**B9D1 – B9 domain-containing protein 1 in Homo sapiens [Q9UPM9]**

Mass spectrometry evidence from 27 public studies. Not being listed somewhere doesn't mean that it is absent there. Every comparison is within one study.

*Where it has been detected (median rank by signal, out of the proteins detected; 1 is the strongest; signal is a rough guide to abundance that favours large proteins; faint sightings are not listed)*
  nasal epithelium ALI culture (Homo sapiens with Severe acute respiratory syndrome coronavirus 2); #2000 of 4300 (1 study)
  nasal epithelium ALI culture; #2000 of 4300 (1 study)
  bronchoalveolar lavage fluid; #2200 of 4600 (1 study)
  MDA-MB-468 cells; #4600 of 11000 (1 study)
  valve interstitial cells; #4200 of 7600 (1 study)
  proximal tubular epithelial cells; #3900 of 6400 (1 study)
  A375 cells; #4700 of 9000 (1 study)
  iPSC-derived cardiomyocytes; #4600 of 8500 (2 studies, 2100 to 7100)
  A549 cells; #4800 of 7900 (3 studies, 3100 to 5500)
  A549 cells (Homo sapiens with Influenza A virus); #5600 of 8800 (2 studies, 5300 to 5800)
  HCT116 cells; #5600 of 9000 (1 study)
  HEK293 cells; #5500 of 8200 (1 study)
  prefrontal cortex; #5600 of 8500 (1 study)
  iPSC-derived dopaminergic neurons; #6000 of 8800 (1 study)

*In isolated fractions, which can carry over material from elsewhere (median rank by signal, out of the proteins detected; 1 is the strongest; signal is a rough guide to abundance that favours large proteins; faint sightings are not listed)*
  A549 cells, early endosomes (Homo sapiens with Influenza A virus); #2100 of 7400 (1 study)

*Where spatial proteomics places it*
  plasma membrane; SGBS preadipocytes

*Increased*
  proliferative early-passage human IMR90 lung fibroblasts | serum starvation (0.01% FBS, 1 day) vs complete medium | 1.7× (n=3)
  human SH-SY5Y neuroblastoma cells | differentiation for 10 days vs undifferentiated, wild type | 1.9× (n=3)

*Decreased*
  laser-microdissected epithelial cells from human fallopian tube lesions and high-grade serous carcinoma | STIL vs FOXJ1-negative epithelium | 2× (n=8)
  laser-microdissected epithelial cells from human fallopian tube lesions and high-grade serous carcinoma | invasive carcinoma vs FOXJ1-negative epithelium | 2.3× (n=6)
  human HEK293 wild-type cells | hypoxia (1% O2, 1 week) vs normoxia (21% O2) | quantified only in Normoxia (n=3)
  human embryonic stem cell-derived skeletal muscle myotubes (GENEA016 line) differentiated in culture | testosterone, follistatin and myokine cocktail combined vs untreated | 1.8× (n=3)
  human embryonic stem cell-derived skeletal muscle myotubes (GENEA016 line) differentiated in culture | follistatin vs untreated | 1.7× (n=3)
  human MCF7 breast cancer cells | long-term estrogen-deprived (LTED) vs parental, both serum-starved and unstimulated | quantified only in parental 0 min (n=3)
  human MCF7 breast cancer cells | tamoxifen-resistant (TAMR) cells with 4-hydroxytamoxifen vs parental cells in normal medium | quantified only in parental (n=3)
  human PC3 cells | compound T (48 h) vs DMSO | 1.9× (n=3)
  human PSN1 pancreatic cancer cells | JNJ-64619178 plus indisulam (96 h) vs DMSO | 1.8× (n=8)
  tissue-engineered human veins | reconditioning with whole blood vs decellularized | 1.4× (n=15)

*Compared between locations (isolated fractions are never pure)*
  Homo sapiens A549 cells | late vs early endosomes, infected without amphotericin B | 1.7× lower (n=3)
  laser-microdissected epithelial cells from human fallopian tube lesions and high-grade serous carcinoma | FOXJ1-positive vs FOXJ1-negative epithelium | 3.7× higher (n=25)
  human neural stem cells | nucleus vs cytosol | 1.8× higher (n=4)